SHexCer 34:1;O2

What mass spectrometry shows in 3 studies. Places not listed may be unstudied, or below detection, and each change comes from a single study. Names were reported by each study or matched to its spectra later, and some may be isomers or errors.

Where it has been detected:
HEK293 cells (Homo sapiens) [1 study]
HCT116 spheroids (Homo sapiens) [1 study]
HT-29 spheroids (Homo sapiens) [1 study]
brain (Mesocricetus auratus) [1 study]
brain (Mus musculus) [1 study]
kidney (Mus musculus) [1 study]
testis (Mus musculus) [1 study]